== BCAT4, Methionine aminotransferase BCAT4 in Arabidopsis thaliana ==

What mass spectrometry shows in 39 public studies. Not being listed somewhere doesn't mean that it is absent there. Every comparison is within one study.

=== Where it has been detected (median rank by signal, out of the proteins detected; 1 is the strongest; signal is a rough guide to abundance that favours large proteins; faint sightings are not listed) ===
  whole plant — no. 940 of 4600 (5 studies, 260 to 4100)
  leaf — no. 1000 of 2700 (12 studies, middle half 930 to 1400)
  rosette — no. 1100 of 3100 (4 studies, 570 to 2000)
  seedling — no. 1500 of 4100 (10 studies, middle half 1100 to 1600)
  leaf epidermis — no. 1500 of 3700 (1 study)
  root — no. 1900 of 5700 (6 studies, 940 to 3400)
  shoot — no. 2000 of 4400 (5 studies, 1500 to 2200)

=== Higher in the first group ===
  rosette leaves of Arabidopsis thaliana Col-0 plants | combined high light and chilling stress (72 h) vs control conditions, in Col-0 | 1.8-fold (n=3)
  rosette leaves of Arabidopsis thaliana pgm1 mutant plants | combined high light and chilling stress (72 h) vs control conditions, in pgm1 mutant | 3.3-fold (n=3)
  rosette leaves of hydroponically grown Arabidopsis thaliana Col-0 plants | simultaneous copper and iron deficiency vs control | 2.3-fold (n=4)
  leaves of 5-week-old Arabidopsis thaliana Col-0 plants | 8 h high light vs normal light | 2.1-fold (n=4)
  leaves of 5-week-old Arabidopsis thaliana Col-0 plants | 8 h high light vs normal light, in deg1 mutant | 3.2-fold (n=4)
  leaves of five-week-old Arabidopsis thaliana plants | 24 h high light vs control light, UPP amiRNA knockdown | 1.8-fold (n=3)
  roots of 14-day-old Arabidopsis thaliana seedlings grown on MS Gelzan plates | proUBQ10::sfGFP-MfnG (OMY-producing) vs wild type | 3-fold (n=3)
  rosettes of Arabidopsis thaliana Col-0 plants grown in 12 h light/12 h dark | lhy cca1 mutant vs wild type, both at 15 min twilight | 1.7-fold (n=4)
  whole seedlings of Arabidopsis thaliana Col-0 grown 3 days in the dark | 96 h white light vs 0 h (etiolated) | 4.9-fold (n=3)
  Arabidopsis thaliana Col-0 plants | nitrogen starvation vs control with nitrogen | 2.2-fold (n=4)

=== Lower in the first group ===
  roots of 21-day-old Arabidopsis thaliana Col-0 seedlings | 150 mM NaCl (24 h) vs control medium | 2-fold (n=3)
  roots of 15-day-old Arabidopsis thaliana seedlings | ctu2 mutant vs wild type | 1.7-fold (n=6)
  whole seedlings of Arabidopsis thaliana Col-0 grown 3 days in the dark | 72 h white light vs 0 h (etiolated) | 2.9-fold (n=3)
  seedlings of Arabidopsis thaliana bes1-D mutant | 150 mM NaCl for 2 days vs untreated, in bes1-D | 2.5-fold (n=3)
  Arabidopsis thaliana Col-0 plants | carbon starvation vs control with carbon | 4.4-fold (n=4)
  Arabidopsis thaliana plants | carbon starvation vs control with carbon, in atg5 knockout | 8-fold (n=4)
  Arabidopsis thaliana plants | carbon starvation vs control with carbon, in atg7 knockout | 6.5-fold (n=4)
  Arabidopsis thaliana plants | carbon starvation vs control with carbon, in atg8 nine-gene mutant | 5.4-fold (n=4)

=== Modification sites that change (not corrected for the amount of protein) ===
  K21 ubiquitination (K-ε-GG) (Q9LE06): 10-day-old Arabidopsis thaliana seedlings | dexamethasone (10 µM, 6 h, VND7 induction) vs mock, in VND7-VP16-GR line | 1.8-fold lower (n=4)
  K215 ubiquitination (K-ε-GG) (Q9LE06): 10-day-old Arabidopsis thaliana seedlings | dexamethasone (10 µM, 6 h, VND7 induction) vs mock, in VND7-VP16-GR line | 1.7-fold lower (n=4)
  K318 ubiquitination (K-ε-GG) (Q9LE06): 10-day-old Arabidopsis thaliana seedlings | dexamethasone (10 µM, 6 h, VND7 induction) vs mock, in VND7-VP16-GR line | 2.1-fold lower (n=4)